== Zymomonas mobilis ZMO1628 PepSY-associated TM helix domain protein ==

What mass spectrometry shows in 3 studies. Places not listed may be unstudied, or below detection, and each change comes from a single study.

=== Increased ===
cell pellets of Zymomonas mobilis ZM4 expressing Caulobacter crescentus glycosyl hydrolase GH3; cellobiose-adapted growth vs glucose growth: 1.9x (n=3)
Zymomonas mobilis ZM4 cells grown in rich medium with glucose; aerobic vs anaerobic growth, rich medium, growth phase: 2x (n=3)
Zymomonas mobilis ZM4 cells grown in minimal medium with glucose vs Zymomonas mobilis ZM4 cells grown in rich medium with glucose; minimal vs rich medium, anaerobic, growth phase: 2.4x (n=3)
anaerobic minimal-medium cultures of Zymomonas mobilis ZM4 grown on glucose; ammonium-limited shift to N2 fixation (2 h) vs ammonium-replete control at 2 h: 1.5x (n=2)
anaerobic minimal-medium cultures of Zymomonas mobilis ZM4 grown on glucose; 6 h vs first sample during ammonium-limited shift to N2 fixation: 3.2x (n=3)